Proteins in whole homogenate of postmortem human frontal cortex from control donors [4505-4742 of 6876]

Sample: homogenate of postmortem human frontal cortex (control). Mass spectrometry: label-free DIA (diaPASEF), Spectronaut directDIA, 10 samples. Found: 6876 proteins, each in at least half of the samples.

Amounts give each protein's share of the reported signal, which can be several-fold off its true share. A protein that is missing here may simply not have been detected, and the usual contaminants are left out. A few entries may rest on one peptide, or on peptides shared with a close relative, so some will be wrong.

Rank	Symbol	Protein id	Description	Share (ppm)	Seen in
4505	SPATS2L	Q9NUQ6	SPATS2-like protein	9.5	10/10
4506	ARAP1	Q96P48	Arf-GAP with Rho-GAP domain, ANK repeat and PH domain-containing protein 1	9.4	9/10
4507	LZTS3	O60299	Leucine zipper putative tumor suppressor 3	9.4	10/10
4508	KDM8	Q8N371	Bifunctional peptidase and arginyl-hydroxylase JMJD5	9.4	10/10
4509	ADA	P00813	Adenosine deaminase	9.4	10/10
4510	INPP5J	Q15735	Phosphatidylinositol 4,5-bisphosphate 5-phosphatase A	9.4	9/10
4511	ECHDC3	Q96DC8	Enoyl-CoA hydratase domain-containing protein 3, mitochondrial	9.4	9/10
4512	OAS2	P29728	2'-5'-oligoadenylate synthase 2	9.4	8/10
4513	MFF	Q9GZY8	Mitochondrial fission factor	9.4	9/10
4514	SMG8	Q8ND04	Nonsense-mediated mRNA decay factor SMG8	9.4	10/10
4515	C1QTNF4	Q9BXJ3	Complement C1q tumor necrosis factor-related protein 4	9.4	7/10
4516	PI4K2A	Q9BTU6	Phosphatidylinositol 4-kinase type 2-alpha	9.4	10/10
4517	SMARCE1	Q969G3	SWI/SNF-related matrix-associated actin-dependent regulator of chromatin subfamily E member 1	9.4	10/10
4518	TXNDC9	O14530	Thioredoxin domain-containing protein 9	9.4	10/10
4519	RASGRF2	O14827	Ras-specific guanine nucleotide-releasing factor 2	9.4	10/10
4520	IMPA2	O14732	Inositol monophosphatase 2	9.4	6/10
4521	C1R	P00736	Complement C1r subcomponent	9.4	10/10
4522	ACOX3	O15254	Peroxisomal acyl-coenzyme A oxidase 3	9.4	10/10
4523	SCN4B	Q8IWT1	Sodium channel regulatory subunit beta-4	9.4	8/10
4524	IRF2BPL	Q9H1B7	Probable E3 ubiquitin-protein ligase IRF2BPL	9.4	9/10
4525	UNC80	Q8N2C7	Protein unc-80 homolog	9.4	9/10
4526	SMAD3	P84022	Mothers against decapentaplegic homolog 3	9.4	10/10
4527	CWC15	Q9P013	Spliceosome-associated protein CWC15 homolog	9.4	9/10
4528	SLC7A11	Q9UPY5	Cystine/glutamate transporter	9.4	7/10
4529	MAPKAPK2	P49137	MAP kinase-activated protein kinase 2	9.4	10/10
4530	TAPT1	Q6NXT6	Transmembrane anterior posterior transformation protein 1 homolog	9.4	10/10
4531	PRKAA2	P54646	5'-AMP-activated protein kinase catalytic subunit alpha-2	9.4	8/10
4532	ABCF2	Q9UG63	ATP-binding cassette sub-family F member 2	9.3	10/10
4533	MRTFB	Q9ULH7	Myocardin-related transcription factor B	9.3	10/10
4534	SPOCK1	Q08629	Testican-1	9.3	10/10
4535	PAK4	O96013	Serine/threonine-protein kinase PAK 4	9.3	9/10
4536	ATP10A	O60312	Phospholipid-transporting ATPase VA	9.3	10/10
4537	FAIM2	Q9BWQ8	Protein lifeguard 2	9.3	10/10
4538	PTPN13	Q12923	Tyrosine-protein phosphatase non-receptor type 13	9.3	8/10
4539	PARG	Q86W56	Poly(ADP-ribose) glycohydrolase	9.3	10/10
4540	ASTN1	O14525	Astrotactin-1	9.3	10/10
4541	CCDC88A	Q3V6T2	Girdin	9.3	10/10
4542	SCG3	Q8WXD2	Secretogranin-3	9.3	10/10
4543	RPP40	O75818	Ribonuclease P protein subunit p40	9.3	9/10
4544	POGLUT1	Q8NBL1	Protein O-glucosyltransferase 1	9.3	10/10
4545	BTN2A1	Q7KYR7	Butyrophilin subfamily 2 member A1	9.3	10/10
4546	IGKV1D-33/IGKV1-33	P01593	Immunoglobulin kappa variable 1D-33	9.3	8/10
4547	DNAJC11	Q9NVH1	DnaJ homolog subfamily C member 11	9.3	10/10
4548	GJB6	O95452	Gap junction beta-6 protein	9.2	9/10
4549	AKAP7	Q9P0M2	A-kinase anchor protein 7 isoform gamma	9.2	9/10
4550	ATAD3A	Q9NVI7	ATPase family AAA domain-containing protein 3A	9.2	9/10
4551	THEM4	Q5T1C6	Acyl-coenzyme A thioesterase THEM4	9.2	10/10
4552	PLEKHG3	A1L390	Pleckstrin homology domain-containing family G member 3	9.2	8/10
4553	MAST2	Q6P0Q8	Microtubule-associated serine/threonine-protein kinase 2	9.2	8/10
4554	BECN1	Q14457	Beclin-1	9.2	10/10
4555	FAM107A	O95990	Actin-associated protein FAM107A	9.2	8/10
4556	OCIAD1	Q9NX40	OCIA domain-containing protein 1	9.2	9/10
4557	BRD3	Q15059	Bromodomain-containing protein 3	9.2	10/10
4558	PVALB	P20472	Parvalbumin alpha	9.2	10/10
4559	APBB1IP	Q7Z5R6	Amyloid beta A4 precursor protein-binding family B member 1-interacting protein	9.2	10/10
4560	HSCB	Q8IWL3	Iron-sulfur cluster co-chaperone protein HscB	9.2	7/10
4561	MCTP1	Q6DN14	Multiple C2 and transmembrane domain-containing protein 1	9.2	10/10
4562	PRB4	P10163	Basic salivary proline-rich protein 4	9.2	9/10
4563	PPFIA4	O75335	Liprin-alpha-4	9.2	10/10
4564	PRPF6	O94906	Pre-mRNA-processing factor 6	9.2	10/10
4565	ACSL4	O60488	Long-chain-fatty-acid--CoA ligase 4	9.2	10/10
4566	OGFR	Q9NZT2	Opioid growth factor receptor	9.2	10/10
4567	STEEP1	Q9H5V9	STING ER exit protein	9.2	10/10
4568	LUM	P51884	Lumican	9.2	9/10
4569	LEMD2	Q8NC56	LEM domain-containing protein 2	9.2	9/10
4570	GLS2	Q9UI32	Glutaminase liver isoform, mitochondrial	9.2	8/10
4571	TICAM2	Q86XR7	TIR domain-containing adapter molecule 2	9.2	10/10
4572	SMC3	Q9UQE7	Structural maintenance of chromosomes protein 3	9.2	10/10
4573	TBC1D4	O60343	TBC1 domain family member 4	9.2	9/10
4574	SYT11	Q9BT88	Synaptotagmin-11	9.1	10/10
4575	RMND1	Q9NWS8	Required for meiotic nuclear division protein 1 homolog	9.1	9/10
4576	PARP9	Q8IXQ6	Protein mono-ADP-ribosyltransferase PARP9	9.1	10/10
4577	ITM2B	Q9Y287	Integral membrane protein 2B	9.1	10/10
4578	DAAM2	Q86T65	Disheveled-associated activator of morphogenesis 2	9.1	10/10
4579	PHF3	Q92576	PHD finger protein 3	9.1	10/10
4580	NAA10	P41227	N-alpha-acetyltransferase 10	9.1	9/10
4581	CDK14	O94921	Cyclin-dependent kinase 14	9.1	9/10
4582	EXTL2	Q9UBQ6	Exostosin-like 2	9.1	8/10
4583	COX7C	P15954	Cytochrome c oxidase subunit 7C, mitochondrial	9.1	9/10
4584	TMA16	Q96EY4	Translation machinery-associated protein 16	9.1	10/10
4585	MPG	P29372	DNA-3-methyladenine glycosylase	9.1	10/10
4586	MRPS24	Q96EL2	Small ribosomal subunit protein uS3m	9.1	9/10
4587	STRN3	Q13033	Striatin-3	9.1	10/10
4588	PPP1R16A	Q96I34	Protein phosphatase 1 regulatory subunit 16A	9.1	10/10
4589	DPH5	Q9H2P9	Diphthine methyl ester synthase	9	8/10
4590	CPEB2	Q7Z5Q1	Cytoplasmic polyadenylation element-binding protein 2	9	10/10
4591	GLCCI1	Q86VQ1	Glucocorticoid-induced transcript 1 protein	9	9/10
4592	WARS2	Q9UGM6	Tryptophan--tRNA ligase, mitochondrial	9	10/10
4593	SPAST	Q9UBP0	Spastin	9	10/10
4594	GK	P32189	Glycerol kinase	9	8/10
4595	FLT1	P17948	Vascular endothelial growth factor receptor 1	9	10/10
4596	ANPEP	P15144	Aminopeptidase N	9	8/10
4597	HECW1	Q76N89	E3 ubiquitin-protein ligase HECW1	9	9/10
4598	KIAA1549	Q9HCM3	UPF0606 protein KIAA1549	9	9/10
4599	SORCS2	Q96PQ0	VPS10 domain-containing receptor SorCS2	9	10/10
4600	CD99	P14209	CD99 antigen	9	9/10
4601	HMGCS1	Q01581	Hydroxymethylglutaryl-CoA synthase, cytoplasmic	9	10/10
4602	GNG13	Q9P2W3	Guanine nucleotide-binding protein G(I)/G(S)/G(O) subunit gamma-13	9	8/10
4603	HLA-DRB1	P01911	HLA class II histocompatibility antigen, DRB1 beta chain	9	9/10
4604	GLDC	P23378	Glycine dehydrogenase (decarboxylating), mitochondrial	9	10/10
4605	CRHBP	P24387	Corticotropin-releasing factor-binding protein	9	9/10
4606	CYLD	Q9NQC7	Ubiquitin carboxyl-terminal hydrolase CYLD	9	10/10
4607	AEBP1	Q8IUX7	Adipocyte enhancer-binding protein 1	9	8/10
4608	NID2	Q14112	Nidogen-2	9	10/10
4609	CGNL1	Q0VF96	Cingulin-like protein 1	9	8/10
4610	FHIP1B	Q8N612	FHF complex subunit HOOK-interacting protein 1B	9	8/10
4611	RP2	O75695	Protein XRP2	9	10/10
4612	PIPOX	Q9P0Z9	Peroxisomal sarcosine oxidase	9	10/10
4613	TMEM230	Q96A57	Transmembrane protein 230	8.9	7/10
4614	TCN1	P20061	Transcobalamin-1	8.9	10/10
4615	CA8	P35219	Carbonic anhydrase-related protein	8.9	9/10
4616	PPBP	P02775	Platelet basic protein	8.9	10/10
4617	ARL15	Q9NXU5	ADP-ribosylation factor-like protein 15	8.9	9/10
4618	STAT3	P40763	Signal transducer and activator of transcription 3	8.9	10/10
4619	GLRX2	Q9NS18	Glutaredoxin-2, mitochondrial	8.9	9/10
4620	RIPK1	Q13546	Receptor-interacting serine/threonine-protein kinase 1	8.9	10/10
4621	DNAJC16	Q9Y2G8	DnaJ homolog subfamily C member 16	8.9	9/10
4622	TIMM10B	Q9Y5J6	Mitochondrial import inner membrane translocase subunit Tim10 B	8.9	9/10
4623	PRICKLE2	Q7Z3G6	Prickle-like protein 2	8.9	9/10
4624	GEMIN5	Q8TEQ6	Gem-associated protein 5	8.9	10/10
4625	MTSS1	O43312	Protein MTSS 1	8.9	10/10
4626	HACE1	Q8IYU2	E3 ubiquitin-protein ligase HACE1	8.9	10/10
4627	ZNF638	Q14966	Zinc finger protein 638	8.9	9/10
4628	C17orf100	A8MU93	Uncharacterized protein C17orf100	8.8	9/10
4629	TMEM178A	Q8NBL3	Transmembrane protein 178A	8.8	9/10
4630	FBXW11	Q9UKB1	F-box/WD repeat-containing protein 11	8.8	9/10
4631	IGHV1-69	P01742	Immunoglobulin heavy variable 1-69	8.8	8/10
4632	TIMM8B	Q9Y5J9	Mitochondrial import inner membrane translocase subunit Tim8 B	8.8	10/10
4633	BYSL	Q13895	Bystin	8.8	9/10
4634	LRFN3	Q9BTN0	Leucine-rich repeat and fibronectin type-III domain-containing protein 3	8.8	10/10
4635	TBC1D7	Q9P0N9	TBC1 domain family member 7	8.8	9/10
4636	ENPP2	Q13822	Autotaxin	8.8	10/10
4637	PIK3C2A	O00443	Phosphatidylinositol 4-phosphate 3-kinase C2 domain-containing subunit alpha	8.8	10/10
4638	RAMAC	Q9BTL3	RNA guanine-N7 methyltransferase activating subunit	8.8	9/10
4639	AKAP8L	Q9ULX6	A-kinase anchor protein 8-like	8.8	10/10
4640	WDR11	Q9BZH6	WD repeat-containing protein 11	8.8	10/10
4641	RPN2	P04844	Dolichyl-diphosphooligosaccharide--protein glycosyltransferase subunit 2	8.8	10/10
4642	CD72	P21854	B-cell differentiation antigen CD72	8.8	7/10
4643	BRD3OS	A0A1B0GUI7	Uncharacterized protein BRD3OS	8.8	9/10
4644	SERPINA12	Q8IW75	Serpin A12	8.8	9/10
4645	PPIP5K2	O43314	Inositol hexakisphosphate and diphosphoinositol-pentakisphosphate kinase 2	8.8	9/10
4646	CASTOR1	Q8WTX7	Cytosolic arginine sensor for mTORC1 subunit 1	8.8	9/10
4647	PWP1	Q13610	Periodic tryptophan protein 1 homolog	8.8	10/10
4648	APOC3	P02656	Apolipoprotein C-III	8.8	10/10
4649	SLC9A6	Q92581	Sodium/hydrogen exchanger 6	8.7	9/10
4650	HECTD4	Q9Y4D8	Probable E3 ubiquitin-protein ligase HECTD4	8.7	10/10
4651	CNTN3	Q9P232	Contactin-3	8.7	10/10
4652	MTRF1L	Q9UGC7	Peptide chain release factor 1-like, mitochondrial	8.7	9/10
4653	PHLDA3	Q9Y5J5	Pleckstrin homology-like domain family A member 3	8.7	9/10
4654	ANKRD17	O75179	Ankyrin repeat domain-containing protein 17	8.7	10/10
4655	C2orf72	A6NCS6	Uncharacterized protein C2orf72	8.7	8/10
4656	TCEAL4	Q96EI5	Transcription elongation factor A protein-like 4	8.7	10/10
4657	MRPL50	Q8N5N7	Large ribosomal subunit protein mL50	8.7	9/10
4658	PTRHD1	Q6GMV3	Putative peptidyl-tRNA hydrolase PTRHD1	8.7	10/10
4659	UBASH3B	Q8TF42	Ubiquitin-associated and SH3 domain-containing protein B	8.7	9/10
4660	DCUN1D4	Q92564	DCN1-like protein 4	8.7	9/10
4661	ACSF3	Q4G176	Malonate--CoA ligase ACSF3, mitochondrial	8.7	9/10
4662	RGS10	O43665	Regulator of G-protein signaling 10	8.7	10/10
4663	TNS1	Q9HBL0	Tensin-1	8.7	10/10
4664	JUND	P17535	Transcription factor JunD	8.7	9/10
4665	IGKV3D-20	A0A0C4DH25	Immunoglobulin kappa variable 3D-20	8.7	6/10
4666	RAB33B	Q9H082	Ras-related protein Rab-33B	8.7	8/10
4667	ATP9A	O75110	Probable phospholipid-transporting ATPase IIA	8.6	10/10
4668	PLEKHA2	Q9HB19	Pleckstrin homology domain-containing family A member 2	8.6	10/10
4669	TMEM132A	Q24JP5	Transmembrane protein 132A	8.6	10/10
4670	POLR2H	P52434	DNA-directed RNA polymerases I, II, and III subunit RPABC3	8.6	10/10
4671	KBTBD6	Q86V97	Kelch repeat and BTB domain-containing protein 6	8.6	10/10
4672	NOP56	O00567	Nucleolar protein 56	8.6	10/10
4673	JMJD6	Q6NYC1	Bifunctional arginine demethylase and lysyl-hydroxylase JMJD6	8.6	7/10
4674	RBMS1	P29558	RNA-binding motif, single-stranded-interacting protein 1	8.6	9/10
4675	ZFAND6	Q6FIF0	AN1-type zinc finger protein 6	8.6	8/10
4676	JPH4	Q96JJ6	Junctophilin-4	8.6	9/10
4677	DHCR24	Q15392	Delta(24)-sterol reductase	8.6	9/10
4678	YIF1B	Q5BJH7	Protein YIF1B	8.6	9/10
4679	MTFMT	Q96DP5	Methionyl-tRNA formyltransferase, mitochondrial	8.6	8/10
4680	CLCN3	P51790	H(+)/Cl(-) exchange transporter 3	8.6	8/10
4681	CNKSR2	Q8WXI2	Connector enhancer of kinase suppressor of ras 2	8.5	10/10
4682	CSTF1	Q05048	Cleavage stimulation factor subunit 1	8.5	10/10
4683	IGLV3-9	A0A075B6K5	Immunoglobulin lambda variable 3-9	8.5	10/10
4684	PGM5	Q15124	Phosphoglucomutase-like protein 5	8.5	10/10
4685	SBF2	Q86WG5	Myotubularin-related protein 13	8.5	10/10
4686	RASGRF1	Q13972	Ras-specific guanine nucleotide-releasing factor 1	8.5	9/10
4687	IGFBP2	P18065	Insulin-like growth factor-binding protein 2	8.5	10/10
4688	LRBA	P50851	Lipopolysaccharide-responsive and beige-like anchor protein	8.5	10/10
4689	EBNA1BP2	Q99848	Probable rRNA-processing protein EBP2	8.5	10/10
4690	UBE2R2	Q712K3	Ubiquitin-conjugating enzyme E2 R2	8.5	10/10
4691	CD109	Q6YHK3	CD109 antigen	8.5	10/10
4692	ATG2A	Q2TAZ0	Autophagy-related protein 2 homolog A	8.5	9/10
4693	HLA-C	P10321	HLA class I histocompatibility antigen, C alpha chain	8.5	9/10
4694	EPS8	Q12929	Epidermal growth factor receptor kinase substrate 8	8.5	10/10
4695	FAM221A	A4D161	Protein FAM221A	8.5	10/10
4696	FOXRED1	Q96CU9	FAD-dependent oxidoreductase domain-containing protein 1	8.5	9/10
4697	ACOT8	O14734	Acyl-coenzyme A thioesterase 8	8.5	9/10
4698	RNF145	Q96MT1	RING finger protein 145	8.5	7/10
4699	SRSF12	Q8WXF0	Serine/arginine-rich splicing factor 12	8.5	9/10
4700	COG6	Q9Y2V7	Conserved oligomeric Golgi complex subunit 6	8.5	9/10
4701	GOLT1B	Q9Y3E0	Vesicle transport protein GOT1B	8.5	7/10
4702	NUBPL	Q8TB37	Iron-sulfur cluster transfer protein NUBPL	8.5	8/10
4703	POLR2E	P19388	DNA-directed RNA polymerases I, II, and III subunit RPABC1	8.4	10/10
4704	TMEM168	Q9H0V1	Transmembrane protein 168	8.4	7/10
4705	KHDC4	Q7Z7F0	KH homology domain-containing protein 4	8.4	10/10
4706	CNTNAP3	Q9BZ76	Contactin-associated protein-like 3	8.4	10/10
4707	SPATA33	Q96N06	Spermatogenesis-associated protein 33	8.4	10/10
4708	MAEA	Q7L5Y9	E3 ubiquitin-protein transferase MAEA	8.4	10/10
4709	LRRC75A	Q8NAA5	Leucine-rich repeat-containing protein 75A	8.4	9/10
4710	ARHGAP12	Q8IWW6	Rho GTPase-activating protein 12	8.4	10/10
4711	PRKCQ	Q04759	Protein kinase C theta type	8.4	10/10
4712	A1CF	Q9NQ94	APOBEC1 complementation factor	8.4	5/10
4713	FKBP15	Q5T1M5	FK506-binding protein 15	8.4	10/10
4714	DOCK7	Q96N67	Dedicator of cytokinesis protein 7	8.4	10/10
4715	SLIT1	O75093	Slit homolog 1 protein	8.4	9/10
4716	SPEN	Q96T58	Msx2-interacting protein	8.4	9/10
4717	NSUN4	Q96CB9	5-cytosine rRNA methyltransferase NSUN4	8.4	9/10
4718	PPP1R3E	Q9H7J1	Protein phosphatase 1 regulatory subunit 3E	8.4	8/10
4719	UBQLN4	Q9NRR5	Ubiquilin-4	8.4	9/10
4720	COG5	Q9UP83	Conserved oligomeric Golgi complex subunit 5	8.4	8/10
4721	GALNS	P34059	N-acetylgalactosamine-6-sulfatase	8.4	8/10
4722	STARD3NL	O95772	STARD3 N-terminal-like protein	8.4	9/10
4723	TYMP	P19971	Thymidine phosphorylase	8.4	10/10
4724	PALD1	Q9ULE6	Paladin	8.4	10/10
4725	CDKL5	O76039	Cyclin-dependent kinase-like 5	8.4	10/10
4726	USF2	Q15853	Upstream stimulatory factor 2	8.3	9/10
4727	BCS1L	Q9Y276	Mitochondrial chaperone BCS1	8.3	10/10
4728	RAPGEF4	Q8WZA2	Rap guanine nucleotide exchange factor 4	8.3	9/10
4729	UNC5A	Q6ZN44	Netrin receptor UNC5A	8.3	9/10
4730	PVR	P15151	Poliovirus receptor	8.3	10/10
4731	TMEM132D	Q14C87	Transmembrane protein 132D	8.3	9/10
4732	PALS1	Q8N3R9	Protein PALS1	8.3	10/10
4733	MCRIP1	C9JLW8	Mapk-regulated corepressor-interacting protein 1	8.3	9/10
4734	DECR2	Q9NUI1	Peroxisomal 2,4-dienoyl-CoA reductase [(3E)-enoyl-CoA-producing]	8.3	9/10
4735	BTBD17	A6NE02	BTB/POZ domain-containing protein 17	8.3	10/10
4736	ATF2	P15336	Cyclic AMP-dependent transcription factor ATF-2	8.3	9/10
4737	SYNRG	Q9UMZ2	Synergin gamma	8.3	10/10
4738	C2	P06681	Complement C2	8.3	10/10
4739	SRRM2	Q9UQ35	Serine/arginine repetitive matrix protein 2	8.3	10/10
4740	MTFR1L	Q9H019	Mitochondrial fission regulator 1-like	8.3	10/10
4741	OXSM	Q9NWU1	3-oxoacyl-[acyl-carrier-protein] synthase, mitochondrial	8.3	10/10
4742	TAX1BP1	Q86VP1	Tax1-binding protein 1	8.3	10/10